== Uncharacterized protein (PTGFRN), Gallus gallus [F1NTD7] ==

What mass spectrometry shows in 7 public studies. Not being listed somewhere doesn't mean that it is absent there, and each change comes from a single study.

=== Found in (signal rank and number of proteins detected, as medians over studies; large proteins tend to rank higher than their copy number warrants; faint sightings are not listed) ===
liver [no. 540 of 1200 (1 study)]
bursa of Fabricius (Gallus gallus with Reticuloendotheliosis virus) [no. 1900 of 5600 (1 study)]
chondrogenic micromass culture [no. 2900 of 5900 (1 study)]
brain [no. 3600 of 6300 (1 study)]

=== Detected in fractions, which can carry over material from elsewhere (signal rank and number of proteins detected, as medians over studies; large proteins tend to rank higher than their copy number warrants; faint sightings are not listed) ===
egg yolk, extracellular vesicles [no. 140 of 490 (1 study)]
pectoralis major muscle, sarcoplasmic reticulum [no. 440 of 1700 (1 study)]

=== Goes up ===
day 6 vs day 1 of chondrogenic culture — chondrogenic micromass cultures from chicken embryonic limb bud chondroprogenitor cells — 2.6× (n=3)

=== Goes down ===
day 15 vs day 1 of chondrogenic culture — chondrogenic micromass cultures from chicken embryonic limb bud chondroprogenitor cells — 2.2× (n=3)

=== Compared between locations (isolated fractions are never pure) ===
migrasomes (collagen) vs cell body — Gallus gallus embryo cells — 2.7× higher (n=3)